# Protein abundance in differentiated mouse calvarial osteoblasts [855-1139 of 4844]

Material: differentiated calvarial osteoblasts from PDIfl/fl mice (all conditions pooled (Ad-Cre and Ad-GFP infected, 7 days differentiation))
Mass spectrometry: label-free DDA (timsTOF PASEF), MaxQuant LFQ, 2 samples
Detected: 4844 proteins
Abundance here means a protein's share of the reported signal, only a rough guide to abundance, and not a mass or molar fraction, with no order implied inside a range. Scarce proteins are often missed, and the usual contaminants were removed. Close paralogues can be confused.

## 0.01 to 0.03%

| gene | name |
| --- | --- |
| Aacs | Acetoacetyl-CoA synthetase |
| Abce1 | ATP-binding cassette sub-family E member 1 |
| Acadvl | Very long-chain specific acyl-CoA dehydrogenase, mitochondrial |
| Acat2 | Acetyl-CoA acetyltransferase, cytosolic |
| Acbd3 | Golgi resident protein GCP60 |
| Acot9/Acot10 | Acyl-coenzyme A thioesterase 9, mitochondrial |
| Actr1b | Beta-centractin |
| Adrm1 | Proteasomal ubiquitin receptor ADRM1 |
| Adss2 | Adenylosuccinate synthetase isozyme 2 |
| Aftph | Aftiphilin |
| Ahcyl1 | S-adenosylhomocysteine hydrolase-like protein 1 |
| Ahsa1 | Activator of 90 kDa heat shock protein ATPase homolog 1 |
| Ahsa2 | Activator of 90 kDa heat shock protein ATPase homolog 2 |
| Aimp1 | Aminoacyl tRNA synthase complex-interacting multifunctional protein 1 |
| Aimp2 | Aminoacyl tRNA synthase complex-interacting multifunctional protein 2 |
| Akr1b7 | Aldo-keto reductase family 1 member B7 |
| Akr1b8 | Aldose reductase-related protein 2 |
| Akt1 | RAC-alpha serine/threonine-protein kinase |
| Aldh16a1 | Aldehyde dehydrogenase family 16 member A1 |
| Aldh18a1 | Delta-1-pyrroline-5-carboxylate synthase |
| Alg2 | Alpha-1,3/1,6-mannosyltransferase ALG2 |
| Anp32b | Acidic leucine-rich nuclear phosphoprotein 32 family member B |
| Apeh | Acylamino-acid-releasing enzyme |
| Apex1 | DNA repair nuclease/redox regulator APEX1 |
| Apip | Methylthioribulose-1-phosphate dehydratase |
| Arl1 | ADP-ribosylation factor-like protein 1 |
| Aspn | Asporin |
| Atp5f1e | ATP synthase F(1) complex subunit epsilon, mitochondrial |
| Atp5mk | ATP synthase F(0) complex subunit k, mitochondrial |
| Atp6v0a1 | V-type proton ATPase 116 kDa subunit a 1 |
| Atp6v1e1 | V-type proton ATPase subunit E 1 |
| Atp6v1g1 | V-type proton ATPase subunit G 1 |
| Atxn10 | Ataxin-10 |
| Bag3 | BAG family molecular chaperone regulator 3 |
| Bclaf1 | Bcl-2-associated transcription factor 1 |
| Bin1 | Myc box-dependent-interacting protein 1 |
| Bpnt2 | Golgi-resident adenosine 3',5'-bisphosphate 3'-phosphatase |
| C1qtnf5 | Complement C1q tumor necrosis factor-related protein 5 |
| Camk2d | Calcium/calmodulin-dependent protein kinase type II subunit delta |
| Cast | Calpastatin |
| Cat | Catalase |
| Ccar1 | Cell division cycle and apoptosis regulator protein 1 |
| Cds2 | Phosphatidate cytidylyltransferase 2 |
| Cemip | Cell migration-inducing and hyaluronan-binding protein |
| Cenpe | Centromere-associated protein E |
| Chd6/Chd8/Chd9/… | Chromodomain-helicase-DNA-binding protein 6 |
| Cnot9 | CCR4-NOT transcription complex subunit 9 |
| Col6a1 | Collagen alpha-1(VI) chain |
| Commd9 | COMM domain-containing protein 9 |
| Comt | Catechol O-methyltransferase |
| Cops2 | COP9 signalosome complex subunit 2 |
| Cops4 | COP9 signalosome complex subunit 4 |
| Cops6 | COP9 signalosome complex subunit 6 |
| Coro1c | Coronin-1C |
| Crip1 | Cysteine-rich protein 1 |
| Crocc | Rootletin |
| Crtap | Cartilage-associated protein |
| Csnk2b | Casein kinase II subunit beta |
| Csrp2 | Cysteine and glycine-rich protein 2 |
| Ctsh | Pro-cathepsin H |
| Ctsz | Cathepsin Z |
| Cyb5r1 | NADH-cytochrome b5 reductase 1 |
| Cyc1 | Cytochrome c1, heme protein, mitochondrial |
| Czib | CXXC motif containing zinc binding protein |
| Dazap1 | DAZ-associated protein 1 |
| Dctn1 | Dynactin subunit 1 |
| Ddx1 | ATP-dependent RNA helicase DDX1 |
| Decr1 | 2,4-dienoyl-CoA reductase [(3E)-enoyl-CoA-producing], mitochondrial |
| Dhx9 | ATP-dependent RNA helicase A |
| Dnaja2 | DnaJ homolog subfamily A member 2 |
| Dnajc10 | DnaJ homolog subfamily C member 10 |
| Dnajc3 | DnaJ homolog subfamily C member 3 |
| Dnm1l | Dynamin-1-like protein |
| Dnm2 | Dynamin-2 |
| Dpp3 | Dipeptidyl peptidase 3 |
| Dpysl4 | Dihydropyrimidinase-related protein 4 |
| Echs1 | Enoyl-CoA hydratase, mitochondrial |
| Edc4 | Enhancer of mRNA-decapping protein 4 |
| Eif3b | Eukaryotic translation initiation factor 3 subunit B |
| Eif3d | Eukaryotic translation initiation factor 3 subunit D |
| Eif3e | Eukaryotic translation initiation factor 3 subunit E |
| Eif3g | Eukaryotic translation initiation factor 3 subunit G |
| Eif3i | Eukaryotic translation initiation factor 3 subunit I |
| Eif3k | Eukaryotic translation initiation factor 3 subunit K |
| Eif4a2 | Eukaryotic initiation factor 4A-II |
| Eif4a3 | Eukaryotic initiation factor 4A-III |
| Eif4e | Eukaryotic translation initiation factor 4E |
| Eif4g1 | Eukaryotic translation initiation factor 4 gamma 1 |
| Eif5b | Eukaryotic translation initiation factor 5B |
| Emd | Emerin |
| Epb41l2 | Band 4.1-like protein 2 |
| Erlin2 | Erlin-2 |
| Etf1 | Eukaryotic peptide chain release factor subunit 1 |
| FAM120A | Constitutive coactivator of PPAR-gamma-like protein 1 |
| Farsa | Phenylalanine--tRNA ligase alpha subunit |
| Fbl | rRNA 2'-O-methyltransferase fibrillarin |
| Fbxo2 | F-box only protein 2 |
| Fh | Fumarate hydratase, mitochondrial |
| Flot1 | Flotillin-1 |
| Flot2 | Flotillin-2 |
| Fxr1 | RNA-binding protein FXR1 |
| G6pdx | Glucose-6-phosphate 1-dehydrogenase X |
| Gaa | Lysosomal alpha-glucosidase |
| Glod4 | Glyoxalase domain-containing protein 4 |
| Gls | Glutaminase kidney isoform, mitochondrial |
| Gmfb | Glia maturation factor beta |
| Gnas | Guanine nucleotide-binding protein G(s) subunit alpha isoforms XLas |
| Gnb1 | Guanine nucleotide-binding protein G(I)/G(S)/G(T) subunit beta-1 |
| Gng5 | Guanine nucleotide-binding protein G(I)/G(S)/G(O) subunit gamma-5 |
| Gnpnat1 | Glucosamine 6-phosphate N-acetyltransferase |
| Golt1b | Vesicle transport protein GOT1B |
| Gpd2 | Glycerol-3-phosphate dehydrogenase, mitochondrial |
| Gpx1 | Glutathione peroxidase 1 |
| Grpel1 | GrpE protein homolog 1, mitochondrial |
| Gspt1 | Eukaryotic peptide chain release factor GTP-binding subunit ERF3A |
| Gsto1 | Glutathione S-transferase omega-1 |
| Gtf2e1 | General transcription factor IIE subunit 1 |
| Gusb | Beta-glucuronidase |
| H1-0 | Histone H1.0 |
| H1-1 | Histone H1.1 |
| H1-2 | Histone H1.2 |
| Hars1 | Histidine--tRNA ligase, cytoplasmic |
| Hexa | Beta-hexosaminidase subunit alpha |
| Hexb | Beta-hexosaminidase subunit beta |
| Hnrnph2 | Heterogeneous nuclear ribonucleoprotein H2 |
| Hnrnpll | Heterogeneous nuclear ribonucleoprotein L-like |
| Iah1 | Isoamyl acetate-hydrolyzing esterase 1 homolog |
| Iars1 | Isoleucine--tRNA ligase, cytoplasmic |
| Ide | Insulin-degrading enzyme |
| Ifitm3 | Interferon-induced transmembrane protein 3 |
| Igf2bp2 | Insulin-like growth factor 2 mRNA-binding protein 2 |
| Ilf2 | Interleukin enhancer-binding factor 2 |
| Impa1 | Inositol monophosphatase 1 |
| Inf2 | Inverted formin-2 |
| Ipo9 | Importin-9 |
| Itga5 | Integrin alpha-5 |
| Itgav | Integrin alpha-V |
| Itpa | Inosine triphosphate pyrophosphatase |
| Kars1 | Lysine--tRNA ligase |
| Kpna4 | Importin subunit alpha-3 |
| L2hgdh | L-2-hydroxyglutarate dehydrogenase, mitochondrial |
| Lamp2 | Lysosome-associated membrane glycoprotein 2 |
| Lamtor3 | Ragulator complex protein LAMTOR3 |
| Lamtor5 | Ragulator complex protein LAMTOR5 |
| Lima1 | LIM domain and actin-binding protein 1 |
| Lims1 | LIM and senescent cell antigen-like-containing domain protein 1 |
| Lmnb1 | Lamin-B1 |
| Mapk1 | Mitogen-activated protein kinase 1 |
| Mapk15 | Mitogen-activated protein kinase 15 |
| Mars1 | Methionine--tRNA ligase, cytoplasmic |
| Matr3 | Matrin-3 |
| Mesd | LRP chaperone MESD |
| Mia3 | Transport and Golgi organization protein 1 homolog |
| Mob1a/Mob1b | MOB kinase activator 1A |
| Mprip | Myosin phosphatase Rho-interacting protein |
| Mtch2 | Mitochondrial carrier homolog 2 |
| Nae1 | NEDD8-activating enzyme E1 regulatory subunit |
| Naga | Alpha-N-acetylgalactosaminidase |
| Ndufa11 | NADH dehydrogenase [ubiquinone] 1 alpha subcomplex subunit 11 |
| Ndufa5 | NADH dehydrogenase [ubiquinone] 1 alpha subcomplex subunit 5 |
| Ndufb11 | NADH dehydrogenase [ubiquinone] 1 beta subcomplex subunit 11, mitochondrial |
| Ndufb6 | NADH dehydrogenase [ubiquinone] 1 beta subcomplex subunit 6 |
| Ndufb7 | NADH dehydrogenase [ubiquinone] 1 beta subcomplex subunit 7 |
| Ndufs1 | NADH-ubiquinone oxidoreductase 75 kDa subunit, mitochondrial |
| Ndufs3 | NADH dehydrogenase [ubiquinone] iron-sulfur protein 3, mitochondrial |
| Ndufv2 | NADH dehydrogenase [ubiquinone] flavoprotein 2, mitochondrial |
| Necap1 | Adaptin ear-binding coat-associated protein 1 |
| Nek7 | Serine/threonine-protein kinase Nek7 |
| Nnt | NAD(P) transhydrogenase, mitochondrial |
| Nomo1 | BOS complex subunit NOMO1 |
| Nqo2 | Ribosyldihydronicotinamide dehydrogenase [quinone] |
| Nsdhl | Sterol-4-alpha-carboxylate 3-dehydrogenase, decarboxylating |
| Nsfl1c | NSFL1 cofactor p47 |
| Nt5c | 5'(3')-deoxyribonucleotidase, cytosolic type |
| Nucb1 | Nucleobindin-1 |
| Nucb2 | Nucleobindin-2 |
| Ogdh | 2-oxoglutarate dehydrogenase complex component E1 |
| Ola1 | Obg-like ATPase 1 |
| Ostf1 | Osteoclast-stimulating factor 1 |
| P3h1 | Prolyl 3-hydroxylase 1 |
| Pafah1b3 | Platelet-activating factor acetylhydrolase IB subunit alpha1 |
| Pak2 | Serine/threonine-protein kinase PAK 2 |
| Parp3 | Protein mono-ADP-ribosyltransferase PARP3 |
| Pcyox1 | Prenylcysteine oxidase 1 |
| Pdcd5 | Programmed cell death protein 5 |
| Pdcd6 | Programmed cell death protein 6 |
| Pdlim1 | PDZ and LIM domain protein 1 |
| Pdlim2 | PDZ and LIM domain protein 2 |
| Pfdn5 | Prefoldin subunit 5 |
| Pgp | Glycerol-3-phosphate phosphatase |
| Plcd1 | 1-phosphatidylinositol 4,5-bisphosphate phosphodiesterase delta-1 |
| Plod1 | Procollagen-lysine,2-oxoglutarate 5-dioxygenase 1 |
| Plod2 | Procollagen-lysine,2-oxoglutarate 5-dioxygenase 2 |
| Plp2 | Proteolipid protein 2 |
| Pon3 | Serum paraoxonase/lactonase 3 |
| Por | NADPH--cytochrome P450 reductase |
| Ppp1cb | Serine/threonine-protein phosphatase PP1-beta catalytic subunit |
| Prkaca | cAMP-dependent protein kinase catalytic subunit alpha |
| Prkar1a | cAMP-dependent protein kinase type I-alpha regulatory subunit |
| Prkar2a | cAMP-dependent protein kinase type II-alpha regulatory subunit |
| Prpf19 | Pre-mRNA-processing factor 19 |
| Prps1 | Ribose-phosphate pyrophosphokinase 1 |
| Prpsap2 | Phosphoribosyl pyrophosphate synthase-associated protein 2 |
| Prrc1 | Protein PRRC1 |
| Psmb7 | Proteasome subunit beta type-7 |
| Psmd4 | 26S proteasome non-ATPase regulatory subunit 4 |
| Psmd5 | 26S proteasome non-ATPase regulatory subunit 5 |
| Psmd8 | 26S proteasome non-ATPase regulatory subunit 8 |
| Psme1 | Proteasome activator complex subunit 1 |
| Psme2 | Proteasome activator complex subunit 2 |
| Pspc1 | Paraspeckle component 1 |
| Pura | Transcriptional activator protein Pur-alpha |
| Pycr1 | Pyrroline-5-carboxylate reductase 1, mitochondrial |
| Pycr2 | Pyrroline-5-carboxylate reductase 2 |
| Q91V76 | Ester hydrolase C11orf54 homolog |
| Rap1a | Ras-related protein Rap-1A |
| Rcc2 | Protein RCC2 |
| Reep5 | Receptor expression-enhancing protein 5 |
| Rhog | Rho-related GTP-binding protein RhoG |
| Rras2 | Ras-related protein R-Ras2 |
| Ruvbl1 | RuvB-like 1 |
| Ryr3 | Ryanodine receptor 3 |
| Sacm1l | Phosphatidylinositol-3-phosphatase SAC1 |
| Safb | Scaffold attachment factor B1 |
| Samhd1 | Deoxynucleoside triphosphate triphosphohydrolase SAMHD1 |
| Scamp3 | Secretory carrier-associated membrane protein 3 |
| Scfd1 | Sec1 family domain-containing protein 1 |
| Scpep1 | Retinoid-inducible serine carboxypeptidase |
| Scrn1 | Secernin-1 |
| Sec11a | Signal peptidase complex catalytic subunit SEC11A |
| Sec23ip | SEC23-interacting protein |
| Selenof | Selenoprotein F |
| Sepsecs | O-phosphoseryl-tRNA(Sec) selenium transferase |
| Sf1 | Splicing factor 1 |
| Slc25a11 | Mitochondrial 2-oxoglutarate/malate carrier protein |
| Snrpc | U1 small nuclear ribonucleoprotein C |
| Snrpd1 | Small nuclear ribonucleoprotein Sm D1 |
| Snrpf | Small nuclear ribonucleoprotein F |
| Snu13 | NHP2-like protein 1 |
| Snx12 | Sorting nexin-12 |
| Snx3 | Sorting nexin-3 |
| Sod2 | Superoxide dismutase [Mn], mitochondrial |
| Sorbs2 | Sorbin and SH3 domain-containing protein 2 |
| Spcs1 | Signal peptidase complex subunit 1 |
| Spcs2 | Signal peptidase complex subunit 2 |
| Sra1 | Steroid receptor RNA activator 1 |
| Sri | Sorcin |
| Srp54 | Signal recognition particle subunit SRP54 |
| Srprb | Signal recognition particle receptor subunit beta |
| Srsf5 | Serine/arginine-rich splicing factor 5 |
| Sucla2 | Succinate--CoA ligase [ADP-forming] subunit beta, mitochondrial |
| Synpo | Synaptopodin |
| Tbca | Tubulin-specific chaperone A |
| Tbcb | Tubulin-folding cofactor B |
| Tecr | Very-long-chain enoyl-CoA reductase |
| Thrap3 | Thyroid hormone receptor-associated protein 3 |
| Tln2 | Talin-2 |
| Tmed3 | Transmembrane emp24 domain-containing protein 3 |
| Tmed5 | Transmembrane emp24 domain-containing protein 5 |
| Tmem33 | Transmembrane protein 33 |
| Tomm70 | Mitochondrial import receptor subunit TOM70 |
| Tpm2 | Tropomyosin beta chain |
| Tra2b | Transformer-2 protein homolog beta |
| Trap1 | Heat shock protein 75 kDa, mitochondrial |
| Ttn | Titin |
| Uap1l1 | UDP-N-acetylhexosamine pyrophosphorylase-like protein 1 |
| Uba2 | SUMO-activating enzyme subunit 2 |
| Ube2k | Ubiquitin-conjugating enzyme E2 K |
| Ube2m | NEDD8-conjugating enzyme Ubc12 |
| Ubqln1 | Ubiquilin-1 |
| Uchl1 | Ubiquitin carboxyl-terminal hydrolase isozyme L1 |
| Ufd1 | Ubiquitin recognition factor in ER-associated degradation protein 1 |
| Ufm1 | Ubiquitin-fold modifier 1 |
| Uqcr10 | Cytochrome b-c1 complex subunit 9 |
| Uqcrb | Cytochrome b-c1 complex subunit 7 |
| Vars1 | Valine--tRNA ligase |
| Vezt | Vezatin |
| Vps26a | Vacuolar protein sorting-associated protein 26A |
| Vps37c | Vacuolar protein sorting-associated protein 37C |
| Vta1 | Vacuolar protein sorting-associated protein VTA1 homolog |
| Wars1 | Tryptophan--tRNA ligase, cytoplasmic |
| Wls | Protein wntless homolog |
| Xpnpep1 | Xaa-Pro aminopeptidase 1 |
| Xpo1 | Exportin-1 |
| Yipf5 | Protein YIPF5 |